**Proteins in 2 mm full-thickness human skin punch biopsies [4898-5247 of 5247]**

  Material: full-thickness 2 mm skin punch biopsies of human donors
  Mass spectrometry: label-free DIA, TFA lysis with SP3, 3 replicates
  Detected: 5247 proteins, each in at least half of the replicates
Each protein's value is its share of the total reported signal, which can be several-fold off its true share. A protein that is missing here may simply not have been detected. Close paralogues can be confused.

Rank	Symbol	Protein id	Protein	Share (ppm)	Found in
4898	SLC7A5	Q01650	Large neutral amino acids transporter small subunit 1	1.7	3/3
4899	RAP2A	P10114	Ras-related protein Rap-2a	1.7	3/3
4900	MTPAP	Q9NVV4	Poly(A) RNA polymerase, mitochondrial	1.7	3/3
4901	NOL3	O60936	Nucleolar protein 3	1.7	3/3
4902	UIMC1	Q96RL1	BRCA1-A complex subunit RAP80	1.6	3/3
4903	CHD8	Q9HCK8	Chromodomain-helicase-DNA-binding protein 8	1.6	3/3
4904	PPP2R1B	P30154	Serine/threonine-protein phosphatase 2A 65 kDa regulatory subunit A beta isoform	1.6	2/3
4905	PEX14	O75381	Peroxisomal membrane protein PEX14	1.6	3/3
4906	CHD2	O14647	Chromodomain-helicase-DNA-binding protein 2	1.6	3/3
4907	GNL2	Q13823	Nucleolar GTP-binding protein 2	1.6	2/3
4908	PRXL2B	Q8TBF2	Prostamide/prostaglandin F synthase	1.6	2/3
4909	C17orf75	Q9HAS0	Protein Njmu-R1	1.6	3/3
4910	LIG1	P18858	DNA ligase 1	1.6	3/3
4911	TGFBR2	P37173	TGF-beta receptor type-2	1.6	2/3
4912	ZNRD2	O60232	Protein ZNRD2	1.6	3/3
4913	CPXM1	Q96SM3	Probable carboxypeptidase X1	1.6	3/3
4914	C11orf52	Q96A22	Uncharacterized protein C11orf52	1.6	3/3
4915	TBC1D24	Q9ULP9	TBC1 domain family member 24	1.6	2/3
4916	LARS2	Q15031	Leucine--tRNA ligase, mitochondrial	1.6	3/3
4917	VAV1	P15498	Proto-oncogene vav	1.6	3/3
4918	PTPN2	P17706	Tyrosine-protein phosphatase non-receptor type 2	1.6	3/3
4919	UXT	Q9UBK9	Protein UXT	1.6	3/3
4920	ARHGEF10	O15013	Rho guanine nucleotide exchange factor 10	1.6	3/3
4921	AGPAT3	Q9NRZ7	1-acyl-sn-glycerol-3-phosphate acyltransferase gamma	1.6	3/3
4922	CDC23	Q9UJX2	Cell division cycle protein 23 homolog	1.6	3/3
4923	NF2	P35240	Merlin	1.6	3/3
4924	LRCH3	Q96II8	DISP complex protein LRCH3	1.6	3/3
4925	SIPA1L1	O43166	Signal-induced proliferation-associated 1-like protein 1	1.6	2/3
4926	CBL	P22681	E3 ubiquitin-protein ligase CBL	1.6	3/3
4927	MGME1	Q9BQP7	Mitochondrial genome maintenance exonuclease 1	1.6	3/3
4928	CIZ1	Q9ULV3	Cip1-interacting zinc finger protein	1.6	3/3
4929	CALCOCO2	Q13137	Calcium-binding and coiled-coil domain-containing protein 2	1.6	3/3
4930	CLEC2B	Q92478	C-type lectin domain family 2 member B	1.5	3/3
4931	TTC39B	Q5VTQ0	Tetratricopeptide repeat protein 39B	1.5	3/3
4932	ACADL	P28330	Long-chain specific acyl-CoA dehydrogenase, mitochondrial	1.5	2/3
4933	SMAD3	P84022	Mothers against decapentaplegic homolog 3	1.5	3/3
4934	YOD1	Q5VVQ6	Ubiquitin thioesterase OTU1	1.5	3/3
4935	FBXO42	Q6P3S6	F-box only protein 42	1.5	3/3
4936	NACC1	Q96RE7	Nucleus accumbens-associated protein 1	1.5	2/3
4937	GREM1	O60565	Gremlin-1	1.5	3/3
4938	ARL15	Q9NXU5	ADP-ribosylation factor-like protein 15	1.5	2/3
4939	GHDC	Q8N2G8	GH3 domain-containing protein	1.5	2/3
4940	MMRN2	Q9H8L6	Multimerin-2	1.5	3/3
4941	XRCC4	Q13426	DNA repair protein XRCC4	1.5	2/3
4942	ATG9A	Q7Z3C6	Autophagy-related protein 9A	1.5	3/3
4943	PACS2	Q86VP3	Phosphofurin acidic cluster sorting protein 2	1.5	3/3
4944	KDM2A	Q9Y2K7	Lysine-specific demethylase 2A	1.5	3/3
4945	NUDT15	Q9NV35	Nucleotide triphosphate diphosphatase NUDT15	1.5	3/3
4946	PVR	P15151	Poliovirus receptor	1.5	3/3
4947	ADGRA2	Q96PE1	Adhesion G protein-coupled receptor A2	1.5	3/3
4948	CSTF2T	Q9H0L4	Cleavage stimulation factor subunit 2 tau variant	1.5	2/3
4949	MITD1	Q8WV92	MIT domain-containing protein 1	1.5	2/3
4950	YIF1A	O95070	Protein YIF1A	1.4	3/3
4951	DNAJC10	Q8IXB1	DnaJ homolog subfamily C member 10	1.4	3/3
4952	PRKAB2	O43741	5'-AMP-activated protein kinase subunit beta-2	1.4	3/3
4953	CLIC6	Q96NY7	Chloride intracellular channel protein 6	1.4	2/3
4954	STXBP6	Q8NFX7	Syntaxin-binding protein 6	1.4	3/3
4955	LTV1	Q96GA3	Protein LTV1 homolog	1.4	2/3
4956	METTL14	Q9HCE5	N(6)-adenosine-methyltransferase non-catalytic subunit METTL14	1.4	2/3
4957	DENND2D	Q9H6A0	DENN domain-containing protein 2D	1.4	3/3
4958	TRAPPC9	Q96Q05	Trafficking protein particle complex subunit 9	1.4	2/3
4959	TFIP11	Q9UBB9	Tuftelin-interacting protein 11	1.4	3/3
4960	RMND1	Q9NWS8	Required for meiotic nuclear division protein 1 homolog	1.4	3/3
4961	DECR2	Q9NUI1	Peroxisomal 2,4-dienoyl-CoA reductase [(3E)-enoyl-CoA-producing]	1.4	2/3
4962	ISCU	Q9H1K1	Iron-sulfur cluster assembly enzyme ISCU	1.4	2/3
4963	RNF123	Q5XPI4	E3 ubiquitin-protein ligase RNF123	1.4	3/3
4964	SOS2	Q07890	Son of sevenless homolog 2	1.4	3/3
4965	CPSF4	O95639	Cleavage and polyadenylation specificity factor subunit 4	1.4	3/3
4966	ZFYVE16	Q7Z3T8	Zinc finger FYVE domain-containing protein 16	1.4	3/3
4967	GDAP2	Q9NXN4	Ganglioside-induced differentiation-associated protein 2	1.4	3/3
4968	BTAF1	O14981	TATA-binding protein-associated factor 172	1.4	3/3
4969	POLD3	Q15054	DNA polymerase delta subunit 3	1.4	3/3
4970	GNPNAT1	Q96EK6	Glucosamine 6-phosphate N-acetyltransferase	1.3	3/3
4971	BIRC6	Q9NR09	Dual E2 ubiquitin-conjugating enzyme/E3 ubiquitin-protein ligase BIRC6	1.3	3/3
4972	NBN	O60934	Nibrin	1.3	3/3
4973	ALOX15B	O15296	Polyunsaturated fatty acid lipoxygenase ALOX15B	1.3	3/3
4974	IGSF1	Q8N6C5	Immunoglobulin superfamily member 1	1.3	3/3
4975	SMG9	Q9H0W8	Nonsense-mediated mRNA decay factor SMG9	1.3	3/3
4976	ARVCF	O00192	Splicing regulator ARVCF	1.3	3/3
4977	INTS7	Q9NVH2	Integrator complex subunit 7	1.3	2/3
4978	FBXL18	Q96ME1	F-box/LRR-repeat protein 18	1.3	2/3
4979	DIMT1	Q9UNQ2	Dimethyladenosine transferase	1.3	2/3
4980	ARSB	P15848	Arylsulfatase B	1.3	3/3
4981	PUDP	Q08623	Pseudouridine-5'-phosphatase	1.3	3/3
4982	PRORP	O15091	Mitochondrial ribonuclease P catalytic subunit	1.3	3/3
4983	EMC4	Q5J8M3	ER membrane protein complex subunit 4	1.3	3/3
4984	MORC2	Q9Y6X9	ATPase MORC2	1.3	3/3
4985	CUX1	Q13948	Protein CASP	1.3	3/3
4986	MRPS6	P82932	Small ribosomal subunit protein bS6m	1.3	3/3
4987	YEATS4	O95619	YEATS domain-containing protein 4	1.2	3/3
4988	ERCC3	P19447	General transcription and DNA repair factor IIH helicase/translocase subunit XPB	1.2	3/3
4989	DCUN1D5	Q9BTE7	DCN1-like protein 5	1.2	3/3
4990	UPF3B	Q9BZI7	Regulator of nonsense transcripts 3B	1.2	3/3
4991	WDR46	O15213	WD repeat-containing protein 46	1.2	2/3
4992	YTHDC1	Q96MU7	YTH domain-containing protein 1	1.2	2/3
4993	CALHM2	Q9HA72	Calcium homeostasis modulator protein 2	1.2	2/3
4994	RALGAPA1	Q6GYQ0	Ral GTPase-activating protein subunit alpha-1	1.2	3/3
4995	JMY	Q8N9B5	Junction-mediating and -regulatory protein	1.2	3/3
4996	PKN1	Q16512	Serine/threonine-protein kinase N1	1.2	3/3
4997	ANAPC7	Q9UJX3	Anaphase-promoting complex subunit 7	1.2	3/3
4998	ETV3	P41162	ETS translocation variant 3	1.2	3/3
4999	ANGPTL2	Q9UKU9	Angiopoietin-related protein 2	1.2	3/3
5000	MICALL2	Q8IY33	MICAL-like protein 2	1.2	3/3
5001	ZEB2	O60315	Zinc finger E-box-binding homeobox 2	1.2	3/3
5002	BBS2	Q9BXC9	BBSome complex member BBS2	1.2	3/3
5003	SPARCL1	Q14515	SPARC-like protein 1	1.2	3/3
5004	IGHV3-73	A0A0B4J1V6	Immunoglobulin heavy variable 3-73	1.2	3/3
5005	VEZF1	Q14119	Vascular endothelial zinc finger 1	1.2	2/3
5006	PEAK1	Q9H792	Inactive tyrosine-protein kinase PEAK1	1.2	3/3
5007	GFOD1	Q9NXC2	Glucose-fructose oxidoreductase domain-containing protein 1	1.2	2/3
5008	DOP1B	Q9Y3R5	Protein DOP1B	1.2	3/3
5009	ERCC5	P28715	DNA excision repair protein ERCC-5	1.2	3/3
5010	LRRC8C	Q8TDW0	Volume-regulated anion channel subunit LRRC8C	1.1	2/3
5011	ERBB3	P21860	Receptor tyrosine-protein kinase erbB-3	1.1	3/3
5012	UBR7	Q8N806	Putative E3 ubiquitin-protein ligase UBR7	1.1	3/3
5013	TRIM38	O00635	E3 ubiquitin-protein ligase TRIM38	1.1	3/3
5014	LYST	Q99698	Lysosomal-trafficking regulator	1.1	3/3
5015	GALNT16	Q8N428	Polypeptide N-acetylgalactosaminyltransferase 16	1.1	3/3
5016	ZMYM2	Q9UBW7	Zinc finger MYM-type protein 2	1.1	3/3
5017	LRRC41	Q15345	Leucine-rich repeat-containing protein 41	1.1	3/3
5018	TMPPE	Q6ZT21	Transmembrane protein with metallophosphoesterase domain	1.1	3/3
5019	ARFIP2	P53365	Arfaptin-2	1.1	3/3
5020	NFYA	P23511	Nuclear transcription factor Y subunit alpha	1.1	2/3
5021	DDHD2	O94830	Triacylglycerol hydrolase DDHD2	1.1	3/3
5022	STK10	O94804	Serine/threonine-protein kinase 10	1.1	3/3
5023	ATP9B	O43861	Probable phospholipid-transporting ATPase IIB	1.1	2/3
5024	TAF9	Q16594	Transcription initiation factor TFIID subunit 9	1.1	3/3
5025	WARS2	Q9UGM6	Tryptophan--tRNA ligase, mitochondrial	1.1	2/3
5026	HMCN1	Q96RW7	Hemicentin-1	1.1	3/3
5027	SLC12A7	Q9Y666	Solute carrier family 12 member 7	1.1	3/3
5028	SH3BP5L	Q7L8J4	SH3 domain-binding protein 5-like	1.1	3/3
5029	TK2	O00142	Thymidine kinase 2, mitochondrial	1.1	3/3
5030	CDK4	P11802	Cyclin-dependent kinase 4	1.1	3/3
5031	AP5Z1	O43299	AP-5 complex subunit zeta-1	1.1	3/3
5032	YEATS2	Q9ULM3	YEATS domain-containing protein 2	1.1	3/3
5033	ZNF740	Q8NDX6	Zinc finger protein 740	1.1	2/3
5034	P3H3	Q8IVL6	Prolyl 3-hydroxylase 3	1.1	2/3
5035	MOCS3	O95396	Adenylyltransferase and sulfurtransferase MOCS3	1.1	2/3
5036	ALG9	Q9H6U8	Alpha-1,2-mannosyltransferase ALG9	1.1	2/3
5037	RFX5	P48382	DNA-binding protein RFX5	1	3/3
5038	TMEM160	Q9NX00	Transmembrane protein 160	1	3/3
5039	IRF9	Q00978	Interferon regulatory factor 9	1	3/3
5040	SEC11C	Q9BY50	Signal peptidase complex catalytic subunit SEC11C	1	3/3
5041	HACL1	Q9UJ83	2-hydroxyacyl-CoA lyase 1	1	3/3
5042	WDTC1	Q8N5D0	WD and tetratricopeptide repeats protein 1	1	2/3
5043	TNFAIP3	P21580	Tumor necrosis factor alpha-induced protein 3	1	2/3
5044	F13B	P05160	Coagulation factor XIII B chain	1	3/3
5045	RNASEH2C	Q8TDP1	Ribonuclease H2 subunit C	1	2/3
5046	BOD1L1	Q8NFC6	Biorientation of chromosomes in cell division protein 1-like 1	1	3/3
5047	UBR3	Q6ZT12	E3 ubiquitin-protein ligase UBR3	1	3/3
5048	ATM	Q13315	Serine-protein kinase ATM	1	3/3
5049	GIMAP7	Q8NHV1	GTPase IMAP family member 7	1	2/3
5050	TCF4	P15884	Transcription factor 4	1	2/3
5051	F8A1	P23610	40-kDa huntingtin-associated protein	1	3/3
5052	EHBP1	Q8NDI1	EH domain-binding protein 1	1	3/3
5053	DPH5	Q9H2P9	Diphthine methyl ester synthase	1	3/3
5054	MCF2L	O15068	Guanine nucleotide exchange factor DBS	1	3/3
5055	HIRIP3	Q9BW71	HIRA-interacting protein 3	1	2/3
5056	CFAP410	O43822	Cilia- and flagella-associated protein 410	1	3/3
5057	TP53BP2	Q13625	Apoptosis-stimulating of p53 protein 2	0.99	3/3
5058	PLXNA2	O75051	Plexin-A2	0.99	3/3
5059	CPEB2/CPEB3/CPEB4	Q7Z5Q1	Cytoplasmic polyadenylation element-binding protein 2	0.99	3/3
5060	INPP4B	O15327	Inositol polyphosphate 4-phosphatase type II	0.98	3/3
5061	IGF1R	P08069	Insulin-like growth factor 1 receptor	0.96	2/3
5062	PXDN	Q92626	Peroxidasin homolog	0.96	3/3
5063	SNX24	Q9Y343	Sorting nexin-24	0.95	3/3
5064	YPEL5	P62699	Protein yippee-like 5	0.95	3/3
5065	PI4KB	Q9UBF8	Phosphatidylinositol 4-kinase beta	0.94	3/3
5066	TBXAS1	P24557	Thromboxane-A synthase	0.94	3/3
5067	NUDT14	O95848	Uridine diphosphate glucose pyrophosphatase NUDT14	0.94	3/3
5068	KLHL36	Q8N4N3	Kelch-like protein 36	0.94	3/3
5069	INO80	Q9ULG1	Chromatin-remodeling ATPase INO80	0.94	2/3
5070	CHDH	Q8NE62	Choline dehydrogenase, mitochondrial	0.92	3/3
5071	FOCAD	Q5VW36	Focadhesin	0.91	3/3
5072	MED24	O75448	Mediator of RNA polymerase II transcription subunit 24	0.91	2/3
5073	COMP	P49747	Cartilage oligomeric matrix protein	0.91	3/3
5074	PARP14	Q460N5	Protein mono-ADP-ribosyltransferase PARP14	0.9	3/3
5075	SPRYD3	Q8NCJ5	SPRY domain-containing protein 3	0.9	2/3
5076	NAA35	Q5VZE5	N-alpha-acetyltransferase 35, NatC auxiliary subunit	0.9	3/3
5077	RBM5	P52756	RNA-binding protein 5	0.9	2/3
5078	DIP2A	Q14689	Disco-interacting protein 2 homolog A	0.9	3/3
5079	TCP11L1	Q9NUJ3	T-complex protein 11-like protein 1	0.89	3/3
5080	GPRC5C	Q9NQ84	G-protein coupled receptor family C group 5 member C	0.89	3/3
5081	VPS13D	Q5THJ4	Intermembrane lipid transfer protein VPS13D	0.88	3/3
5082	ARHGEF28	Q8N1W1	Rho guanine nucleotide exchange factor 28	0.88	3/3
5083	NCF1B/NCF1C/NCF1	A6NI72	Putative neutrophil cytosol factor 1B	0.87	3/3
5084	CCDC97	Q96F63	Coiled-coil domain-containing protein 97	0.86	2/3
5085	PPIL4	Q8WUA2	Peptidyl-prolyl cis-trans isomerase-like 4	0.85	3/3
5086	IGKV2-40/IGKV2D-40	A0A087WW87	Immunoglobulin kappa variable 2-40	0.85	2/3
5087	PLXND1	Q9Y4D7	Plexin-D1	0.85	3/3
5088	SRD5A3	Q9H8P0	Polyprenal reductase	0.84	3/3
5089	INPP5F	Q9Y2H2	Phosphatidylinositide phosphatase SAC2	0.84	2/3
5090	ITPKC	Q96DU7	Inositol-trisphosphate 3-kinase C	0.83	3/3
5091	PAXBP1	Q9Y5B6	PAX3- and PAX7-binding protein 1	0.83	2/3
5092	THADA	Q6YHU6	tRNA (32-2'-O)-methyltransferase regulator THADA	0.83	3/3
5093	MAU2	Q9Y6X3	MAU2 chromatid cohesion factor homolog	0.83	3/3
5094	SNX29	Q8TEQ0	Sorting nexin-29	0.82	2/3
5095	MED20	Q9H944	Mediator of RNA polymerase II transcription subunit 20	0.82	3/3
5096	STK11IP	Q8N1F8	Serine/threonine-protein kinase 11-interacting protein	0.82	2/3
5097	EPHA4	P54764	Ephrin type-A receptor 4	0.81	3/3
5098	MAD2L1	Q13257	Mitotic spindle assembly checkpoint protein MAD2A	0.81	3/3
5099	ZFP91	Q96JP5	E3 ubiquitin-protein ligase ZFP91	0.81	3/3
5100	DAPK3	O43293	Death-associated protein kinase 3	0.81	2/3
5101	BASP1	P80723	Brain acid soluble protein 1	0.79	3/3
5102	PGAP1	Q75T13	GPI inositol-deacylase	0.78	3/3
5103	RGS12	O14924	Regulator of G-protein signaling 12	0.78	3/3
5104	DUS3L	Q96G46	tRNA-dihydrouridine(47) synthase [NAD(P)(+)]-like	0.77	3/3
5105	FAM120C	Q9NX05	Constitutive coactivator of PPAR-gamma-like protein 2	0.77	3/3
5106	NAB1	Q13506	NGFI-A-binding protein 1	0.76	3/3
5107	MST1	P26927	Hepatocyte growth factor-like protein	0.76	3/3
5108	CENPC	Q03188	Centromere protein C	0.75	2/3
5109	CLCC1	Q96S66	Chloride channel CLIC-like protein 1	0.75	3/3
5110	SETD1A	O15047	Histone-lysine N-methyltransferase SETD1A	0.75	3/3
5111	TBCEL	Q5QJ74	Tubulin-specific chaperone cofactor E-like protein	0.75	3/3
5112	LRRC8E	Q6NSJ5	Volume-regulated anion channel subunit LRRC8E	0.75	2/3
5113	CARD18	P57730	Caspase recruitment domain-containing protein 18	0.75	2/3
5114	SERPINA10	Q9UK55	Protein Z-dependent protease inhibitor	0.74	3/3
5115	ACSF3	Q4G176	Malonate--CoA ligase ACSF3, mitochondrial	0.74	3/3
5116	ANAPC5	Q9UJX4	Anaphase-promoting complex subunit 5	0.74	2/3
5117	TAX1BP1	Q86VP1	Tax1-binding protein 1	0.74	2/3
5118	MAT1A	Q00266	S-adenosylmethionine synthase isoform type-1	0.74	3/3
5119	INTS9	Q9NV88	Integrator complex subunit 9	0.73	3/3
5120	MRPS7	Q9Y2R9	Small ribosomal subunit protein uS7m	0.73	3/3
5121	PLA2G4B	P0C869	Cytosolic phospholipase A2 beta	0.73	2/3
5122	UTP6	Q9NYH9	U3 small nucleolar RNA-associated protein 6 homolog	0.72	3/3
5123	SGTB	Q96EQ0	Small glutamine-rich tetratricopeptide repeat-containing protein beta	0.72	2/3
5124	ORC3	Q9UBD5	Origin recognition complex subunit 3	0.72	2/3
5125	TAOK2	Q9UL54	Serine/threonine-protein kinase TAO2	0.72	3/3
5126	PTDSS1	P48651	Phosphatidylserine synthase 1	0.71	2/3
5127	EIF4ENIF1	Q9NRA8	Eukaryotic translation initiation factor 4E transporter	0.7	3/3
5128	TNRC6B	Q9UPQ9	Trinucleotide repeat-containing gene 6B protein	0.7	3/3
5129	FIG4	Q92562	Polyphosphoinositide phosphatase	0.7	3/3
5130	TTC7A	Q9ULT0	Tetratricopeptide repeat protein 7A	0.69	3/3
5131	GNPAT	O15228	Dihydroxyacetone phosphate acyltransferase	0.69	2/3
5132	CAMSAP1	Q5T5Y3	Calmodulin-regulated spectrin-associated protein 1	0.69	2/3
5133	TRMT61A	Q96FX7	tRNA (adenine(58)-N(1))-methyltransferase catalytic subunit TRMT61A	0.68	2/3
5134	IGHE	P01854	Immunoglobulin heavy constant epsilon	0.68	3/3
5135	KMT2D	O14686	Histone-lysine N-methyltransferase 2D	0.68	3/3
5136	IGHD	P01880	Immunoglobulin heavy constant delta	0.67	2/3
5137	PHF14	O94880	PHD finger protein 14	0.67	3/3
5138	POP1	Q99575	Ribonucleases P/MRP protein subunit POP1	0.67	3/3
5139	INTS2	Q9H0H0	Integrator complex subunit 2	0.67	3/3
5140	FOXJ2	Q9P0K8	Forkhead box protein J2	0.65	3/3
5141	SERINC1	Q9NRX5	Serine incorporator 1	0.65	3/3
5142	DOCK6	Q96HP0	Dedicator of cytokinesis protein 6	0.65	3/3
5143	MCC	P23508	Colorectal mutant cancer protein	0.63	2/3
5144	SIGLEC1	Q9BZZ2	Sialoadhesin	0.63	2/3
5145	GTF2E2	P29084	Transcription initiation factor IIE subunit beta	0.62	3/3
5146	DGKQ	P52824	Diacylglycerol kinase theta	0.61	3/3
5147	RALGAPA2	Q2PPJ7	Ral GTPase-activating protein subunit alpha-2	0.61	2/3
5148	TCEAL4	Q96EI5	Transcription elongation factor A protein-like 4	0.61	2/3
5149	DPF2	Q92785	Zinc finger protein ubi-d4	0.6	2/3
5150	PARN	O95453	Poly(A)-specific ribonuclease PARN	0.59	2/3
5151	WDR70	Q9NW82	WD repeat-containing protein 70	0.59	3/3
5152	OSBPL5	Q9H0X9	Oxysterol-binding protein-related protein 5	0.58	2/3
5153	RAPGEF1	Q13905	Rap guanine nucleotide exchange factor 1	0.58	2/3
5154	IFIT3	O14879	Interferon-induced protein with tetratricopeptide repeats 3	0.58	3/3
5155	INTS1	Q8N201	Integrator complex subunit 1	0.57	3/3
5156	SPATA20	Q8TB22	Spermatogenesis-associated protein 20	0.57	3/3
5157	TJP3	O95049	Tight junction protein ZO-3	0.56	3/3
5158	PCNT	O95613	Pericentrin	0.56	3/3
5159	PARP12	Q9H0J9	Protein mono-ADP-ribosyltransferase PARP12	0.56	2/3
5160	NGDN	Q8NEJ9	Neuroguidin	0.56	3/3
5161	PAFAH2	Q99487	Platelet-activating factor acetylhydrolase 2, cytoplasmic	0.55	3/3
5162	PSMG1	O95456	Proteasome assembly chaperone 1	0.55	3/3
5163	TEX2	Q8IWB9	Testis-expressed protein 2	0.54	3/3
5164	ODF2	Q5BJF6	Outer dense fiber protein 2	0.54	3/3
5165	WNT4	P56705	Protein Wnt-4	0.54	3/3
5166	TNIP2	Q8NFZ5	TNFAIP3-interacting protein 2	0.54	3/3
5167	JUND	P17535	Transcription factor JunD	0.54	2/3
5168	DAGLB	Q8NCG7	Diacylglycerol lipase-beta	0.53	3/3
5169	ATF7	P17544	Cyclic AMP-dependent transcription factor ATF-7	0.53	3/3
5170	NLE1	Q9NVX2	Notchless protein homolog 1	0.53	2/3
5171	BLOC1S4	Q9NUP1	Biogenesis of lysosome-related organelles complex 1 subunit 4	0.51	2/3
5172	MRPL27	Q9P0M9	Large ribosomal subunit protein bL27m	0.5	2/3
5173	RIPK3	Q9Y572	Receptor-interacting serine/threonine-protein kinase 3	0.5	3/3
5174	GUCY1A1	Q02108	Guanylate cyclase soluble subunit alpha-1	0.5	3/3
5175	DHRS13	Q6UX07	Dehydrogenase/reductase SDR family member 13	0.49	3/3
5176	LPIN3	Q9BQK8	Phosphatidate phosphatase LPIN3	0.49	3/3
5177	POGZ	Q7Z3K3	Pogo transposable element with ZNF domain	0.49	2/3
5178	NDC1	Q9BTX1	Nucleoporin NDC1	0.49	2/3
5179	TARS3	A2RTX5	Threonine--tRNA ligase 2, cytoplasmic	0.49	3/3
5180	AVIL	O75366	Advillin	0.48	2/3
5181	SNX7	Q9UNH6	Sorting nexin-7	0.47	3/3
5182	RNASEH2B	Q5TBB1	Ribonuclease H2 subunit B	0.47	2/3
5183	SAP130	Q9H0E3	Histone deacetylase complex subunit SAP130	0.46	3/3
5184	RPP38	P78345	Ribonuclease P protein subunit p38	0.46	3/3
5185	VPS8	Q8N3P4	Vacuolar protein sorting-associated protein 8 homolog	0.46	2/3
5186	SMC5	Q8IY18	Structural maintenance of chromosomes protein 5	0.45	3/3
5187	ENPP4	Q9Y6X5	Bis(5'-adenosyl)-triphosphatase ENPP4	0.45	2/3
5188	HECTD4	Q9Y4D8	Probable E3 ubiquitin-protein ligase HECTD4	0.45	2/3
5189	ANAPC1	Q9H1A4	Anaphase-promoting complex subunit 1	0.44	3/3
5190	CADM4	Q8NFZ8	Cell adhesion molecule 4	0.42	3/3
5191	FNBP1L	Q5T0N5	Formin-binding protein 1-like	0.42	2/3
5192	LPGAT1	Q92604	Acyl-CoA:lysophosphatidylglycerol acyltransferase 1	0.42	2/3
5193	SMC6	Q96SB8	Structural maintenance of chromosomes protein 6	0.42	2/3
5194	DDX41	Q9UJV9	Probable ATP-dependent RNA helicase DDX41	0.42	3/3
5195	PTPN9	P43378	Tyrosine-protein phosphatase non-receptor type 9	0.41	3/3
5196	ARID2	Q68CP9	AT-rich interactive domain-containing protein 2	0.41	3/3
5197	MDN1	Q9NU22	Midasin	0.41	3/3
5198	CNOT11	Q9UKZ1	CCR4-NOT transcription complex subunit 11	0.4	3/3
5199	BBS7	Q8IWZ6	BBSome complex member BBS7	0.39	2/3
5200	PEX11B	O96011	Peroxisomal membrane protein 11B	0.39	3/3
5201	YES1	P07947	Tyrosine-protein kinase Yes	0.38	3/3
5202	C1QTNF2	Q9BXJ5	Complement C1q tumor necrosis factor-related protein 2	0.38	3/3
5203	RIF1	Q5UIP0	Telomere-associated protein RIF1	0.36	3/3
5204	MAN1B1	Q9UKM7	Endoplasmic reticulum mannosyl-oligosaccharide 1,2-alpha-mannosidase	0.36	3/3
5205	MTSS1	O43312	Protein MTSS 1	0.36	3/3
5206	DICER1	Q9UPY3	Endoribonuclease Dicer	0.36	3/3
5207	DTX3L	Q8TDB6	E3 ubiquitin-protein ligase DTX3L	0.35	3/3
5208	VSIG4	Q9Y279	V-set and immunoglobulin domain-containing protein 4	0.35	2/3
5209	WAC	Q9BTA9	WW domain-containing adapter protein with coiled-coil	0.35	2/3
5210	SPG11	Q96JI7	Spatacsin	0.34	3/3
5211	MDC1	Q14676	Mediator of DNA damage checkpoint protein 1	0.34	2/3
5212	RIPOR1	Q6ZS17	Rho family-interacting cell polarization regulator 1	0.33	2/3
5213	WDR89	Q96FK6	WD repeat-containing protein 89	0.32	2/3
5214	UNC13D	Q70J99	Protein unc-13 homolog D	0.32	2/3
5215	SELENOW	P63302	Selenoprotein W	0.32	3/3
5216	PAG1	Q9NWQ8	Phosphoprotein associated with glycosphingolipid-enriched microdomains 1	0.31	3/3
5217	GGCX	P38435	Vitamin K-dependent gamma-carboxylase	0.31	2/3
5218	TMEM223	A0PJW6	Transmembrane protein 223	0.31	3/3
5219	GUCY1B1	Q02153	Guanylate cyclase soluble subunit beta-1	0.3	2/3
5220	PLEKHA7	Q6IQ23	Pleckstrin homology domain-containing family A member 7	0.3	2/3
5221	BCL2L2	Q92843	Bcl-2-like protein 2	0.28	3/3
5222	WDR24	Q96S15	GATOR2 complex protein WDR24	0.27	2/3
5223	ALG6	Q9Y672	Dolichyl pyrophosphate Man9GlcNAc2 alpha-1,3-glucosyltransferase	0.27	2/3
5224	ESPN	B1AK53	Espin	0.25	3/3
5225	AFG2B	Q9BVQ7	ATPase family gene 2 protein homolog B	0.25	2/3
5226	RASIP1	Q5U651	Ras-interacting protein 1	0.25	3/3
5227	RASAL1	O95294	RasGAP-activating-like protein 1	0.24	3/3
5228	STON2	Q8WXE9	Stonin-2	0.23	3/3
5229	CD99L2	Q8TCZ2	CD99 antigen-like protein 2	0.22	2/3
5230	MTMR14	Q8NCE2	Phosphatidylinositol-3,5-bisphosphate 3-phosphatase MTMR14	0.2	3/3
5231	GEMIN4	P57678	Gem-associated protein 4	0.2	2/3
5232	PRRC2B	Q5JSZ5	Protein PRRC2B	0.19	2/3
5233	VWA1	Q6PCB0	von Willebrand factor A domain-containing protein 1	0.19	3/3
5234	ICAM2	P13598	Intercellular adhesion molecule 2	0.19	2/3
5235	GFM2	Q969S9	Ribosome-releasing factor 2, mitochondrial	0.18	2/3
5236	TTC22	Q5TAA0	Tetratricopeptide repeat protein 22	0.18	2/3
5237	ATP11B	Q9Y2G3	Phospholipid-transporting ATPase IF	0.16	3/3
5238	IRS2	Q9Y4H2	Insulin receptor substrate 2	0.16	3/3
5239	PXMP4	Q9Y6I8	Peroxisomal membrane protein 4	0.13	3/3
5240	HK2	P52789	Hexokinase-2	0.13	2/3
5241	MIF4GD	A9UHW6	MIF4G domain-containing protein	0.13	3/3
5242	ARHGEF17	Q96PE2	Rho guanine nucleotide exchange factor 17	0.12	2/3
5243	EOGT	Q5NDL2	EGF domain-specific O-linked N-acetylglucosamine transferase	0.11	2/3
5244	ADSS1	Q8N142	Adenylosuccinate synthetase isozyme 1	0.087	2/3
5245	NAA16	Q6N069	N-alpha-acetyltransferase 16, NatA auxiliary subunit	0.085	2/3
5246	ABL1	P00519	Tyrosine-protein kinase ABL1	0.085	2/3
5247	AXL	P30530	Tyrosine-protein kinase receptor UFO	0.083	2/3